puuE Allantoinase, Pseudomonas putida

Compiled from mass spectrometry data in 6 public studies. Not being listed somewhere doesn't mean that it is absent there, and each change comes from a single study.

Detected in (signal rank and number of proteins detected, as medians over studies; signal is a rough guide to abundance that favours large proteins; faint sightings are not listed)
cultured cells — #1400 of 2300 (6 studies, 1100 to 1800)

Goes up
isoprenol vs no isoprenol [Pseudomonas putida KT2440 strain HGL0640 cultured in M9 glucose medium]: quantified only in 0640 isoprenol (n=3)
0.2 mM NaF vs no NaF in crcB deletion [Pseudomonas putida KT2440 cells in early exponential growth]: 1.9× (n=3)

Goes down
CRISPRi PP_0368+PP_0528+PP_0812 vs control strain [Pseudomonas putida KT2440 CRISPRi strains engineered for isoprenol production]: 4.4× (n=3)
CRISPRi PP_0751+PP_4191 vs control strain [Pseudomonas putida KT2440 CRISPRi strains engineered for isoprenol production]: 2.9× (n=3)
CRISPRi PP_0812+PP_0813 vs control strain [Pseudomonas putida KT2440 CRISPRi strains engineered for isoprenol production]: 2.3× (n=3)
CRISPRi PP_0814+PP_0815+PP_1506 vs control strain [Pseudomonas putida KT2440 CRISPRi strains engineered for isoprenol production]: 1.9× (n=3)
50 uM PQQ vs DMSO, start-phase culture [Pseudomonas putida KT2440 cells]: 1.5× (n=4)